== BASP1, Brain abundant membrane attached signal protein 1, Oryctolagus cuniculus [A0A5F9CFU9] ==

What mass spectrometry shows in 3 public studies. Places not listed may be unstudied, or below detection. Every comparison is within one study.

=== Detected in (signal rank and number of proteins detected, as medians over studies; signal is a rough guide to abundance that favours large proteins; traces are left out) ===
• seminal plasma: rank 240 of 460 (1 study)
• heart left ventricle: rank 1300 of 4300 (1 study)

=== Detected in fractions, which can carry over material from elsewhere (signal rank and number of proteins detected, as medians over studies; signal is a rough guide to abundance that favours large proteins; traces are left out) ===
• brain, extracellular vesicles: rank 190 of 1600 (1 study)